# DISP complex protein LRCH3 (Lrch3), Mus musculus

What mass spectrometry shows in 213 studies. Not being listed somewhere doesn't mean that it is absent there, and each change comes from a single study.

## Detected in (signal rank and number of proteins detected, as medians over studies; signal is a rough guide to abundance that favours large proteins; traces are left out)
* induced regulatory T cells; rank 830 of 3800 (1 study)
* saliva; rank 760 of 2700 (1 study)
* immortalized macrophages; rank 1000 of 4900 (1 study)
* B16-F10 cells; rank 1400 of 7400 (1 study)
* spinal cord macrophages; rank 1600 of 8400 (1 study)
* kidney tubules; rank 1500 of 6600 (1 study)
* subcutaneous adipose tissue; rank 1900 of 8700 (1 study)
* kidney glomerulus; rank 2000 of 8800 (1 study)
* ML-1 cells; rank 1800 of 7000 (1 study)
* visceral adipose tissue; rank 2100 of 8700 (1 study)
* cancer-associated fibroblasts; rank 1800 of 5500 (1 study)
* activated CD4+ T cells; rank 1700 of 4600 (2 studies, 1500 to 1900)
* T-cell blasts; rank 1600 of 4100 (1 study)
* Ba/F3 cells; rank 1900 of 5300 (2 studies, 1800 to 2100)
* lymph node T cells; rank 2300 of 7000 (1 study)
* C2C12 cells; rank 2500 of 7200 (1 study)
* liver endothelial cells; rank 1900 of 4100 (1 study)
* B cells; rank 2500 of 6800 (2 studies)
* glomeruli; rank 3000 of 9700 (1 study)
* T cells; rank 2500 of 6800 (2 studies, 2400 to 2600)
* CD8+ T cells; rank 2500 of 6600 (13 studies, middle half 2200 to 2800)
* spleen B cells; rank 2400 of 5900 (2 studies, 2300 to 2400)
* γδT17 cells; rank 2400 of 6100 (1 study)
* aortic root; rank 1500 of 2400 (1 study)
* activated B cells; rank 2700 of 7800 (2 studies, 2600 to 2900)
* natural killer cells; rank 2100 of 4600 (1 study)
* spleen T cells; rank 1800 of 3300 (1 study)
* preosteoclasts; rank 2400 of 5600 (1 study)
* mIMCD-3 cells; rank 2300 of 5100 (2 studies, 1300 to 3200)
* bone marrow neutrophils; rank 2100 of 4200 (1 study)
* liver sinusoidal endothelial cells; rank 2600 of 6500 (1 study)
* Th2 cells; rank 2800 of 7200 (2 studies, 2400 to 3200)
* blood myeloid cells; rank 2600 of 6000 (1 study)
* blood progenitor cells; rank 3000 of 8300 (1 study)
* Hoxb8 progenitor cells; rank 2300 of 4800 (1 study)
* NCU10K cells; rank 2000 of 3600 (1 study)
* podocytes; rank 3000 of 7400 (1 study)
* fibroblasts; rank 2800 of 6400 (2 studies, 2600 to 2900)
* cytotoxic T cells; rank 2900 of 6600 (5 studies, 2000 to 3000)
* somites; rank 3100 of 7500 (1 study)
* anterior presomitic mesoderm; rank 3100 of 7500 (1 study)
* posterior presomitic mesoderm; rank 3100 of 7400 (1 study)
* skin fibroblasts; rank 2600 of 5400 (1 study)
* thoracic aorta; rank 3200 of 7900 (1 study)
* Hepa 1-6 cells; rank 2400 of 4500 (1 study)
* LLC cells; rank 2700 of 5500 (1 study)
* brain endothelial cells; rank 2600 of 5200 (2 studies, 1500 to 3800)
* bone marrow-derived macrophages; rank 2900 of 6300 (5 studies, 2500 to 3900)
* naive CD4+ T cells; rank 2400 of 4200 (2 studies)
* cultured microglia; rank 3100 of 7000 (1 study)
* E0771 cells; rank 2900 of 6000 (1 study)
* MutuDC cells; rank 3000 of 6400 (1 study)
* naive CD8+ T cells; rank 2600 of 4700 (2 studies, 2300 to 2900)
* NIH-3T3 cells; rank 3100 of 6800 (3 studies, 2900 to 3600)
* pancreatic epithelial cells; rank 2800 of 5400 (1 study)
* embryonic fibroblasts; rank 3200 of 6700 (15 studies, middle half 2900 to 3500)
* CD4+ T cells; rank 3300 of 7100 (7 studies, 2100 to 4000)
* immortalized bone marrow-derived macrophages; rank 2800 of 5100 (3 studies, 2600 to 4300)
* macrophages; rank 2900 of 5500 (2 studies)
* BV-2 cells; rank 3100 of 6200 (3 studies, 2700 to 4400)
* lung fibroblasts; rank 3300 of 7100 (1 study)
* MH22a cells; rank 3100 of 6300 (1 study)
* pancreatic islets; rank 3700 of 8400 (3 studies, 3600 to 4300)
* thymus; rank 3600 of 7900 (2 studies, 2800 to 4400)
* peritoneal macrophages; rank 3400 of 6800 (1 study)
* MIN6 cells; rank 3700 of 8300 (1 study)
* bEnd.3 cells; rank 3000 of 5300 (2 studies, 2700 to 3300)
* brown adipose tissue; rank 3400 of 7000 (2 studies, 3100 to 3800)
* bone marrow inflammatory monocytes; rank 3400 of 6700 (1 study)
* B16 cells; rank 3100 of 5600 (1 study)
* CLU177 cells; rank 2700 of 4100 (1 study)
* activated splenocytes; rank 3000 of 5000 (1 study)
* lung tumor; rank 3200 of 5500 (1 study)
* IMG microglial cells; rank 3800 of 7700 (2 studies, 3500 to 4200)
* sciatic nerve; rank 3700 of 7000 (3 studies, 3200 to 4100)
* testis; rank 3900 of 7800 (4 studies, 2500 to 7100)
* muscle stem cells; rank 3600 of 6900 (1 study)
* ovary; rank 3900 of 7900 (1 study)
* splenic red pulp macrophages; rank 3500 of 6400 (1 study)
* AML cells; rank 3300 of 5600 (1 study)
* forebrain; rank 3900 of 7600 (1 study)
* bone marrow monocytes; rank 2900 of 4100 (1 study)
* NSC-34 cells; rank 3500 of 6300 (1 study)
* bone marrow; rank 3900 of 7600 (2 studies, 3700 to 4200)
* tenocytes; rank 3500 of 6200 (1 study)
* heart; rank 3200 of 4900 (1 study)
* lung; rank 3800 of 6600 (11 studies, middle half 3500 to 4500)
* N9 microglia; rank 3700 of 6300 (1 study)
* microglia; rank 3900 of 7200 (4 studies, 2300 to 5000)
* colon epithelium (Mus musculus with Citrobacter rodentium); rank 3700 of 6300 (1 study)
* adipose tissue; rank 3800 of 6500 (1 study)
* cortical astrocytes; rank 3800 of 6500 (1 study)
* mast cells; rank 3800 of 6600 (1 study)
* hippocampus; rank 3900 of 6700 (1 study)
* hepatoma cells; rank 4400 of 8600 (1 study)
* colon; rank 4500 of 8800 (3 studies, 3600 to 6600)
* MEF cells; rank 3500 of 5100 (1 study)
* spermatogonia; rank 3800 of 5900 (2 studies, 3000 to 4500)
* dorsal root ganglion; rank 4600 of 8800 (2 studies, 3600 to 5500)
* lung adenocarcinoma cells; rank 3700 of 5500 (1 study)
* intestine; rank 3900 of 6000 (2 studies, 3000 to 4800)
* epididymal white adipose tissue; rank 4100 of 6700 (2 studies, 3900 to 4400)
* gonadal white adipocytes; rank 4400 of 7600 (1 study)
* colon epithelial cells; rank 3800 of 5800 (2 studies, 3100 to 4500)
* primary myoblasts; rank 4000 of 6000 (1 study)
* small cell lung cancer cells; rank 3900 of 5700 (1 study)
* liver; rank 4100 of 6400 (3 studies, 3900 to 4400)
* glomerulus; rank 4200 of 6300 (3 studies, 2100 to 4200)
* embryo head; rank 4500 of 7400 (1 study)
* spleen; rank 4700 of 7800 (8 studies, middle half 3600 to 5100)
* spinal cord stem cell cultures; rank 4700 of 7700 (1 study)
* cerebellum; rank 4300 of 6300 (2 studies, 3900 to 4600)
* ileum; rank 4200 of 6100 (1 study)
* round spermatids; rank 4500 of 7000 (1 study)
* large intestine; rank 4800 of 7300 (1 study)
* hematopoietic progenitor cells; rank 4600 of 6600 (1 study)
* spinal cord; rank 4800 of 6900 (1 study)
* kidney; rank 5100 of 7900 (5 studies, 3700 to 6900)
* stomach; rank 5200 of 7700 (2 studies, 4700 to 5700)
* retina; rank 5100 of 7300 (1 study)
* brain; rank 6400 of 9400 (3 studies, 3100 to 6500)

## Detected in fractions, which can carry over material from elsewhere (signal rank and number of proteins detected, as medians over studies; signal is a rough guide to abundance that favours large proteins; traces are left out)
* T-cell blasts, T-cell immunological synaptosomes; rank 570 of 3300 (1 study)
* bone marrow, cytoplasm; rank 1300 of 8000 (1 study)
* C2C12 cells, cytoplasm; rank 1900 of 6900 (1 study)

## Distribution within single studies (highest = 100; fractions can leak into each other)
* cultured microglia 100, BV-2 cells 45, microglia 40
* sciatic nerve 100, dorsal root ganglion 90, paw skin 51, dorsal spinal cord 16
* fractions of neural stem cells: cytosol 100, whole 77, nucleus 43
* fractions of 4T1 cells: blebbisomes 100, large extracellular vesicles 86, small extracellular vesicles 62, 2800 g pellet 34, down to motile vesicles 21

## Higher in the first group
* mouse embryonic stem cell-derived gastruloids; 96 h vs 0 h: quantified only in 96 h (n=3)
* liver of mice; advanced NASH (fibrotic) vs normal: 1.8-fold (n=8)
* mouse MH22a hepatoma cells; tirapazamine-resistant subline (kept in 5 µM tirapazamine) vs parental line: 1.3-fold (n=3)
* right ventricle of mice; Pkp2 conditional knockout vs control: 1.4-fold (n=5)
* sorted male germ cells from mouse testis; zygotene vs leptotene spermatocytes: 1.6-fold (n=3)
* sorted male germ cells from mouse testis; early pachytene vs zygotene spermatocytes: 1.5-fold (n=3)

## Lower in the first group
* sorted CD45-intermediate B220-intermediate IgM-negative pro- and pre-B cell precursors from bone marrow of mice; leukemia with homozygous mutant IL7R vs control pro/pre-B cells: 2.9-fold (n=3)
* brown adipose tissue of adult male C57BL/6J mice; diet-induced obesity (high-fat diet) vs normal chow control: quantified only in chow control (n=6)
* mouse embryonic stem cells (E14TG2a) differentiated towards epiblast-like cells; 72 h of epiblast-like cell induction vs untreated: 1.9-fold (n=4)
* mouse Hepa1-6 hepatoma cells; 6-AN/Cys@ZIF-8 (24 h) vs untreated: 1.5-fold (n=4)
* immortalized mouse macrophages (wild type); LPS (24 h) vs untreated: 1.8-fold (n=3)
* immortalized mouse macrophages with CRISPR MARCKS knockout; LPS (24 h) vs untreated, in MARCKS knockout cells: 1.8-fold (n=3)
* kidney of C57BL/6J mice; 4 weeks vs 1 week of age: 1.5-fold (n=10)
* Lin-negative leukemia stem cells sorted from spleens of leukemic mice; Slc6a6 (TauT) knockout vs wild type: 1.5-fold (n=5)
* mouse embryonic fibroblast (MEF) cells; osmotic stress (sucrose 450 mosm/L, 24 h) vs control medium, both mock transfected: 1.7-fold (n=5)
* mouse embryonic fibroblast (MEF) cells; osmotic stress (sucrose 450 mosm/L, 24 h) vs control medium, both Bpgm knockdown: 1.9-fold (n=5)

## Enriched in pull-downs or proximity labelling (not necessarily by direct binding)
* pull-downs from nucleoplasmic fractions of livers of wild-type mice vs pull-downs from pooled nucleoplasmic and nucleolar fractions of livers of wild-type mice; BMAL1 pull-down vs IgG, nucleoplasmic fraction at ZT8: quantified only in BMAL1 NP ZT8 (n=4)
* pull-downs from nucleolar fractions of livers of wild-type mice vs pull-downs from pooled nucleoplasmic and nucleolar fractions of livers of wild-type mice; BMAL1 pull-down vs IgG, nucleolar fraction at ZT8: quantified only in BMAL1 NO ZT8 (n=4)
* pull-downs from nucleoplasmic fractions of livers of wild-type mice vs pull-downs from pooled nucleoplasmic and nucleolar fractions of livers of wild-type mice; BMAL1 pull-down vs IgG, nucleoplasmic fraction at ZT20: quantified only in BMAL1 NP ZT20 (n=4)
* pull-downs from nucleolar fractions of livers of wild-type mice vs pull-downs from pooled nucleoplasmic and nucleolar fractions of livers of wild-type mice; BMAL1 pull-down vs IgG, nucleolar fraction at ZT20: quantified only in BMAL1 NO ZT20 (n=4)
* antibody-guided proximity-labeling pull-downs from mouse RAW264.7 macrophage cells; SSBP1 antibody vs PABPC1 antibody: 4.2-fold (n=3)
* immunoprecipitates from nuclear extracts of mouse testis; anti-PRDM9 antibody IP vs rabbit serum mock IP: 93-fold (n=3)

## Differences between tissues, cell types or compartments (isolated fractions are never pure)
* extracellular vesicles from mouse 4T1 breast cancer cells; MoVes vs large EVs: 4.1-fold lower (n=3)
* Mus musculus; dorsal spinal cord vs dorsal root ganglia: 5.4-fold lower (n=6)
* Mus musculus nuclear extract; lung vs liver, ZT7: 3.2-fold higher (n=3)
* Mus musculus nuclear extract; lung vs liver, ZT10: 6.5-fold higher (n=3)
* mouse neural stem cells; nucleus vs whole cell input: 1.7-fold lower (n=4)
* mouse neural stem cells; nucleus vs cytosol: 2.3-fold lower (n=4)
* Mus musculus; sorted mast cells vs total peritoneal exudate cells: 5.4-fold lower (n=6)
* Mus musculus; pDC vs cDC2: 1.5-fold higher (n=4)
* Mus musculus T-cell blasts; TIS vs parental cell lysate: 7.2-fold higher (n=3)
* Mus musculus T-cell blasts; TIS vs parental cell lysate: 2.2-fold higher (n=3)
* Mus musculus T-cell blasts; exosomes vs parental cell lysate: 1.9-fold higher (n=3)

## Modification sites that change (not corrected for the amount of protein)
* S352 phosphorylation (Q96II8): Erk1-knockout, Erk2-null mouse embryonic stem cells expressing analogue-sensitive Erk2 Q103A and inducible cRAF-ErT2; 4OHT induction of cRAF-ErT2 (2 h) vs non-induced, both with DMSO: 2.7-fold higher (n=3)
* S352 phosphorylation (Q96II8): Erk1-knockout, Erk2-null mouse embryonic stem cells expressing analogue-sensitive Erk2 Q103A and inducible cRAF-ErT2; 1-NM-PP1 vs DMSO pretreatment, both with 4OHT induction: 2.1-fold lower (n=3)
* S415 phosphorylation (Q8BVU0): quiescent primary lung fibroblasts from mice, grown to confluence in culture; 32 °C vs 37 °C, both in 350 mOsm/l medium: 1.6-fold higher (n=2)
* S415 phosphorylation (Q8BVU0): isolated pancreatic islets of mice; norepinephrine (30 min) vs untreated: 1.3-fold lower (n=3)
* S419 phosphorylation (Q8BVU0): mouse NIH3T3 cell clones stably expressing human Erk1; day 3 vs day 1 after plating, Erk1 R84H: 5.2-fold lower (n=3)
* S419 phosphorylation (Q8BVU0): mouse NIH3T3 cell clones stably expressing human Erk1; day 3 vs day 1 after plating, Erk1 R84S: 2.7-fold lower (n=3)
* S625 phosphorylation (Q8BVU0): mouse 3T3-L1 adipocytes differentiated in culture; dexamethasone vs untreated, both unstimulated: 1.7-fold lower (n=4)
* S625 phosphorylation (Q8BVU0): mouse Ba/F3 pro-B cells expressing JAK2; JAK2 V617F vs wild-type JAK2, both untreated: 1.7-fold lower (n=4)
* S625 phosphorylation (Q8BVU0): mouse Ba/F3 pro-B cells expressing JAK2 V617F; Ybx1 shRNA knockdown vs non-targeting shRNA: quantified only in Ybx1 knockdown (n=4)
* S625 phosphorylation (Q8BVU0): mouse NIH3T3 cell clones stably expressing human Erk1; day 3 vs day 1 after plating, Erk1 R84H: 5.3-fold lower (n=3)